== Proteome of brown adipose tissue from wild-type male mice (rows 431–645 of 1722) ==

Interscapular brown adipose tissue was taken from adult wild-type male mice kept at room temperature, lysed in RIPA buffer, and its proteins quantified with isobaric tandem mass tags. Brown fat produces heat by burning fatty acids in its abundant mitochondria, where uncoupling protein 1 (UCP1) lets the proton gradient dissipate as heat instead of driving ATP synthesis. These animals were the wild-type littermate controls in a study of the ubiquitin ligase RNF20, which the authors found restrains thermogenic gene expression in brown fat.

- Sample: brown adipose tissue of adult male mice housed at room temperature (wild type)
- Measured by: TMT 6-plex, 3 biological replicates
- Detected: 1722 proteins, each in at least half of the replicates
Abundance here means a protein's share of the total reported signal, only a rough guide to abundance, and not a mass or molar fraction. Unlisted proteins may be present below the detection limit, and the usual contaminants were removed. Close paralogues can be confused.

- Cox7a2 – Cytochrome c oxidase subunit 7A2, mitochondrial: 0.043%
- Adh1 – Alcohol dehydrogenase 1: 0.042%
- Pdia6 – Protein disulfide-isomerase A6: 0.042%
- Pcbp1 – Poly(rC)-binding protein 1: 0.042%
- Esyt1 – Extended synaptotagmin-1: 0.042%
- Ak1 – Adenylate kinase isoenzyme 1: 0.041%
- Cct4 – T-complex protein 1 subunit delta: 0.041%
- Sacm1l – Phosphatidylinositol-3-phosphatase SAC1: 0.041%
- Iars2 – Isoleucine--tRNA ligase, mitochondrial: 0.041%
- Pnpla2 – Patatin-like phospholipase domain-containing protein 2: 0.041%
- Usp5 – Ubiquitin carboxyl-terminal hydrolase 5: 0.041%
- Ywhah – 14-3-3 protein eta: 0.041%
- Fermt2 – Fermitin family homolog 2: 0.04%
- Eif4g1 – Eukaryotic translation initiation factor 4 gamma 1: 0.04%
- Gmpr – GMP reductase 1: 0.04%
- Hint2 – Adenosine 5'-monophosphoramidase HINT2: 0.04%
- Syncrip – Heterogeneous nuclear ribonucleoprotein Q: 0.04%
- Lypla1 – Acyl-protein thioesterase 1: 0.04%
- Hspb1 – Heat shock protein beta-1: 0.04%
- Atp5pd – ATP synthase peripheral stalk subunit d, mitochondrial: 0.04%
- Pdia4 – Protein disulfide-isomerase A4: 0.04%
- Tpt1 – Translationally-controlled tumor protein: 0.04%
- Ndufs5 – NADH dehydrogenase [ubiquinone] iron-sulfur protein 5: 0.04%
- Capn2 – Calpain-2 catalytic subunit: 0.04%
- Abcd3 – ATP-binding cassette sub-family D member 3: 0.04%
- Qdpr – Dihydropteridine reductase: 0.04%
- Rmdn3 – Regulator of microtubule dynamics protein 3: 0.04%
- Lama4 – Laminin subunit alpha-4: 0.04%
- Cct5 – T-complex protein 1 subunit epsilon: 0.039%
- Rpl35a – Large ribosomal subunit protein eL33: 0.039%
- Ndufb11 – NADH dehydrogenase [ubiquinone] 1 beta subcomplex subunit 11, mitochondrial: 0.039%
- Arpc2 – Actin-related protein 2/3 complex subunit 2: 0.039%
- Ahcy – Adenosylhomocysteinase: 0.039%
- Cct6a – T-complex protein 1 subunit zeta: 0.039%
- Rack1 – Small ribosomal subunit protein RACK1: 0.039%
- Acyp2 – Acylphosphatase-2: 0.039%
- Dpysl2 – Dihydropyrimidinase-related protein 2: 0.038%
- Oplah – 5-oxoprolinase: 0.038%
- Scpep1 – Retinoid-inducible serine carboxypeptidase: 0.038%
- Mpc1 – Mitochondrial pyruvate carrier 1: 0.038%
- Gstp1/Gstp2 – Glutathione S-transferase P 1: 0.038%
- Sypl1 – Synaptophysin-like protein 1: 0.038%
- Ckb – Creatine kinase B-type: 0.038%
- Gfm1 – Elongation factor G, mitochondrial: 0.038%
- Cisd3 – CDGSH iron-sulfur domain-containing protein 3, mitochondrial: 0.038%
- Macf1 – Microtubule-actin cross-linking factor 1, isoforms 1/2/3/4: 0.038%
- Acsl5 – Long-chain-fatty-acid--CoA ligase 5: 0.037%
- Acad11 – Acyl-CoA dehydrogenase family member 11: 0.037%
- Pfkm – ATP-dependent 6-phosphofructokinase, muscle type: 0.037%
- Sfxn1 – Sideroflexin-1: 0.037%
- Aldh1a7 – Aldehyde dehydrogenase, cytosolic 1: 0.037%
- Pfkl – ATP-dependent 6-phosphofructokinase, liver type: 0.037%
- Mtx2 – Metaxin-2: 0.037%
- Ces1c – Carboxylesterase 1C: 0.037%
- Dhdh – Trans-1,2-dihydrobenzene-1,2-diol dehydrogenase: 0.037%
- Actn4 – Alpha-actinin-4: 0.037%
- Cct3 – T-complex protein 1 subunit gamma: 0.037%
- Elob – Elongin-B: 0.036%
- Echdc3 – Enoyl-CoA hydratase domain-containing protein 3, mitochondrial: 0.036%
- Gcsh – Glycine cleavage system H protein, mitochondrial: 0.036%
- Bphl – Serine hydrolase BPHL: 0.036%
- Ppif – Peptidyl-prolyl cis-trans isomerase F, mitochondrial: 0.036%
- Acot13 – Acyl-coenzyme A thioesterase 13: 0.035%
- Akr1a1 – Aldo-keto reductase family 1 member A1: 0.035%
- Rpl28 – Large ribosomal subunit protein eL28: 0.035%
- Vapb – Vesicle-associated membrane protein-associated protein B: 0.035%
- Pcyox1 – Prenylcysteine oxidase 1: 0.035%
- Ctsz – Cathepsin Z: 0.035%
- Hnrnph1 – Heterogeneous nuclear ribonucleoprotein H: 0.035%
- Dnm1l – Dynamin-1-like protein: 0.035%
- Pa2g4 – Proliferation-associated protein 2G4: 0.035%
- Rpl18 – Large ribosomal subunit protein eL18: 0.034%
- Mybpc2 – Myosin-binding protein C, fast-type: 0.034%
- Ndufa8 – NADH dehydrogenase [ubiquinone] 1 alpha subcomplex subunit 8: 0.034%
- Atp6v1a – V-type proton ATPase catalytic subunit A: 0.034%
- Slc25a35 – Solute carrier family 25 member 35: 0.034%
- Adk – Adenosine kinase: 0.034%
- Psma1 – Proteasome subunit alpha type-1: 0.034%
- Ddx3y/D1Pas1 – ATP-dependent RNA helicase DDX3Y: 0.034%
- Tmed5 – Transmembrane emp24 domain-containing protein 5: 0.034%
- Got1 – Aspartate aminotransferase, cytoplasmic: 0.034%
- Coq6 – Ubiquinone biosynthesis monooxygenase COQ6, mitochondrial: 0.033%
- Rpn2 – Dolichyl-diphosphooligosaccharide--protein glycosyltransferase subunit 2: 0.033%
- Coasy – Bifunctional coenzyme A synthase: 0.033%
- Dhrs7b – Dehydrogenase/reductase SDR family member 7B: 0.033%
- Rab14 – Ras-related protein Rab-14: 0.033%
- Psma7 – Proteasome subunit alpha type-7: 0.033%
- Slc4a1 – Band 3 anion transport protein: 0.033%
- Nme2 – Nucleoside diphosphate kinase B: 0.033%
- Sod1 – Superoxide dismutase [Cu-Zn]: 0.033%
- Rpl13a – Large ribosomal subunit protein uL13: 0.033%
- Lap3 – Cytosol aminopeptidase: 0.033%
- Uqcr10 – Cytochrome b-c1 complex subunit 9: 0.033%
- Iah1 – Isoamyl acetate-hydrolyzing esterase 1 homolog: 0.033%
- Cluh – Clustered mitochondria protein homolog: 0.033%
- Ndufb4 – NADH dehydrogenase [ubiquinone] 1 beta subcomplex subunit 4: 0.032%
- Rps7 – Small ribosomal subunit protein eS7: 0.032%
- Eif2s1 – Eukaryotic translation initiation factor 2 subunit 1: 0.032%
- Gpx1 – Glutathione peroxidase 1: 0.032%
- Rpl3 – Large ribosomal subunit protein uL3: 0.032%
- Ndufb6 – NADH dehydrogenase [ubiquinone] 1 beta subcomplex subunit 6: 0.031%
- mt-Co3/Cerk – Cytochrome c oxidase subunit 3: 0.031%
- Timm9 – Mitochondrial import inner membrane translocase subunit Tim9: 0.031%
- Glod4 – Glyoxalase domain-containing protein 4: 0.031%
- Glo1 – Lactoylglutathione lyase: 0.031%
- Rac1/Rac3/Rac2 – Ras-related C3 botulinum toxin substrate 1: 0.031%
- Cct2 – T-complex protein 1 subunit beta: 0.031%
- Tcp1 – T-complex protein 1 subunit alpha: 0.03%
- Ndufa3 – NADH dehydrogenase [ubiquinone] 1 alpha subcomplex subunit 3: 0.03%
- Xdh – Xanthine dehydrogenase/oxidase: 0.03%
- Rps13 – Small ribosomal subunit protein uS15: 0.03%
- Rdx – Radixin: 0.03%
- Rps9 – Small ribosomal subunit protein uS4: 0.03%
- Ddx5 – Probable ATP-dependent RNA helicase DDX5: 0.03%
- Gys1 – Glycogen [starch] synthase, muscle: 0.03%
- Rpl22 – Large ribosomal subunit protein eL22: 0.03%
- Ddb1 – DNA damage-binding protein 1: 0.03%
- Tagln2 – Transgelin-2: 0.03%
- Adhfe1 – Hydroxyacid-oxoacid transhydrogenase, mitochondrial: 0.03%
- Ppp1cb/Ppp1cc/Ppp1ca – Serine/threonine-protein phosphatase PP1-beta catalytic subunit: 0.03%
- Scd1/Scd3/Scd2 – Acyl-CoA desaturase 1: 0.03%
- Mthfd1 – C-1-tetrahydrofolate synthase, cytoplasmic: 0.03%
- Pon3 – Serum paraoxonase/lactonase 3: 0.03%
- Akt2 – RAC-beta serine/threonine-protein kinase: 0.03%
- Mrpl1 – Large ribosomal subunit protein uL1m: 0.029%
- Mtx1 – Metaxin-1: 0.029%
- Serpina1b – Alpha-1-antitrypsin 1-2: 0.029%
- Rsu1 – Ras suppressor protein 1: 0.029%
- Wars1 – Tryptophan--tRNA ligase, cytoplasmic: 0.029%
- Rhoa – Transforming protein RhoA: 0.029%
- Gsto1 – Glutathione S-transferase omega-1: 0.029%
- Rpl13 – Large ribosomal subunit protein eL13: 0.029%
- Eif5a – Eukaryotic translation initiation factor 5A-1: 0.029%
- Q8VE95 – UPF0598 protein C8orf82 homolog: 0.029%
- Eprs1 – Bifunctional glutamate/proline--tRNA ligase: 0.029%
- Bgn – Biglycan: 0.029%
- Ces1f – Carboxylesterase 1F: 0.029%
- Rpl15 – Large ribosomal subunit protein eL15: 0.029%
- Stoml2 – Stomatin-like protein 2, mitochondrial: 0.029%
- Dynll2 – Dynein light chain 2, cytoplasmic: 0.029%
- Rpl10/Rpl10l – Large ribosomal subunit protein uL16: 0.028%
- Nit2 – Omega-amidase NIT2: 0.028%
- Fhl1 – Four and a half LIM domains protein 1: 0.028%
- Cct7 – T-complex protein 1 subunit eta: 0.028%
- Hnrnpc – Heterogeneous nuclear ribonucleoproteins C1/C2: 0.028%
- Ogn – Mimecan: 0.028%
- Timm13 – Mitochondrial import inner membrane translocase subunit Tim13: 0.028%
- Cyp2b10 – Cytochrome P450 2B10: 0.028%
- Mrpl12 – Large ribosomal subunit protein bL12m: 0.028%
- Rps28 – Small ribosomal subunit protein eS28: 0.028%
- Rpl14 – Large ribosomal subunit protein eL14: 0.027%
- Acaa1a – 3-ketoacyl-CoA thiolase A, peroxisomal: 0.027%
- Dhrs1 – Dehydrogenase/reductase SDR family member 1: 0.027%
- Kyat3 – Kynurenine--oxoglutarate transaminase 3: 0.027%
- Rpl5 – Large ribosomal subunit protein uL18: 0.027%
- Rps8 – Small ribosomal subunit protein eS8: 0.027%
- Tst – Thiosulfate sulfurtransferase: 0.027%
- Hyou1 – Hypoxia up-regulated protein 1: 0.027%
- Timm50 – Mitochondrial import inner membrane translocase subunit TIM50: 0.027%
- Cyb5r3 – NADH-cytochrome b5 reductase 3: 0.027%
- Fam210a – Protein FAM210A: 0.027%
- Gmps – GMP synthase [glutamine-hydrolyzing]: 0.027%
- Ca4 – Carbonic anhydrase 4: 0.027%
- Acss3 – Acyl-CoA synthetase short-chain family member 3, mitochondrial: 0.027%
- Acss1 – Acetyl-coenzyme A synthetase 2-like, mitochondrial: 0.026%
- Afg1l – AFG1-like ATPase: 0.026%
- Atl3 – Atlastin-3: 0.026%
- Rplp1 – Large ribosomal subunit protein P1: 0.026%
- Eif3a – Eukaryotic translation initiation factor 3 subunit A: 0.026%
- Dnaja2 – DnaJ homolog subfamily A member 2: 0.026%
- Hk1 – Hexokinase-1: 0.026%
- Clic5 – Chloride intracellular channel protein 5: 0.026%
- Ndrg2 – Protein NDRG2: 0.026%
- Serpina1d – Alpha-1-antitrypsin 1-4: 0.026%
- Psme2 – Proteasome activator complex subunit 2: 0.026%
- Fabp5 – Fatty acid-binding protein 5: 0.026%
- Aacs – Acetoacetyl-CoA synthetase: 0.025%
- Hint1 – Adenosine 5'-monophosphoramidase HINT1: 0.025%
- Spr – Sepiapterin reductase: 0.025%
- Dnaja3 – DnaJ homolog subfamily A member 3, mitochondrial: 0.025%
- Chdh – Choline dehydrogenase, mitochondrial: 0.025%
- Rps11 – Small ribosomal subunit protein uS17: 0.025%
- Rps20 – Small ribosomal subunit protein uS10: 0.025%
- Ighm – Immunoglobulin heavy constant mu: 0.025%
- Apoo – MICOS complex subunit Mic26: 0.025%
- Gng12 – Guanine nucleotide-binding protein G(I)/G(S)/G(O) subunit gamma-12: 0.025%
- Myh9 – Myosin-9: 0.025%
- Atp6v1b2 – V-type proton ATPase subunit B, brain isoform: 0.025%
- Lpin1 – Phosphatidate phosphatase LPIN1: 0.025%
- Rab1b – Ras-related protein Rab-1B: 0.025%
- Tpm4 – Tropomyosin alpha-4 chain: 0.025%
- Kgd4 – Alpha-ketoglutarate dehydrogenase component 4: 0.025%
- Acat2 – Acetyl-CoA acetyltransferase, cytosolic: 0.025%
- Ndufb8 – NADH dehydrogenase [ubiquinone] 1 beta subcomplex subunit 8, mitochondrial: 0.025%
- Sgta – Small glutamine-rich tetratricopeptide repeat-containing protein alpha: 0.025%
- Stom – Stomatin: 0.025%
- Ranbp1 – Ran-specific GTPase-activating protein: 0.025%
- Eif5 – Eukaryotic translation initiation factor 5: 0.025%
- Ppib – Peptidyl-prolyl cis-trans isomerase B: 0.024%
- Ptgr3 – Prostaglandin reductase-3: 0.024%
- Rps19 – Small ribosomal subunit protein eS19: 0.024%
- Rpl10a – Large ribosomal subunit protein uL1: 0.024%
- Pgls – 6-phosphogluconolactonase: 0.024%
- Tmed10 – Transmembrane emp24 domain-containing protein 10: 0.024%
- Fgb – Fibrinogen beta chain: 0.024%
- Ddx39b – Spliceosome RNA helicase Ddx39b: 0.024%
- Slc25a42 – Mitochondrial coenzyme A transporter SLC25A42: 0.024%
- Micos13 – MICOS complex subunit MIC13: 0.024%
- Ndufa11 – NADH dehydrogenase [ubiquinone] 1 alpha subcomplex subunit 11: 0.023%
- Ddost – Dolichyl-diphosphooligosaccharide--protein glycosyltransferase 48 kDa subunit: 0.023%
- Itih4 – Inter alpha-trypsin inhibitor, heavy chain 4: 0.023%
- Ucp3 – Putative mitochondrial transporter UCP3: 0.023%
- Ptma – Prothymosin alpha: 0.023%
- Slc25a22 – Mitochondrial glutamate carrier 1: 0.023%
- Gnb1 – Guanine nucleotide-binding protein G(I)/G(S)/G(T) subunit beta-1: 0.023%